## Drosophila melanogaster Dmel\CG4554 Uncharacterized protein

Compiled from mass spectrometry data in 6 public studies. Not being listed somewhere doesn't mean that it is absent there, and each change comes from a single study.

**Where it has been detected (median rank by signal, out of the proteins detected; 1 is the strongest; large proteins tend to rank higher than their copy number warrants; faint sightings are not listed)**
* S2R+ cells: no. 930 of 4200 (1 study)
* prepupa: no. 4600 of 6900 (1 study)

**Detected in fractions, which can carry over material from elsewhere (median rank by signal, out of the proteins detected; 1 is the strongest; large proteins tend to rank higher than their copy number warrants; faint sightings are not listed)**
* embryo, nuclear matrix: no. 250 of 1300 (1 study)
* Kc167 cells, nucleus: no. 870 of 3600 (1 study)

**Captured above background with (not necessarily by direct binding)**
* UV crosslinked vs non-crosslinked [oligo-dT polyA+ RNA pull-downs from Drosophila S2 cells]: 3.8-fold (n=3)
* detour:GFP pull-down vs GFP alone [anti-GFP pull-downs from Drosophila S2 cells vs anti-GFP pull-downs from Drosophila S2 cells expressing GFP]: quantified only in detour:GFP (n=3)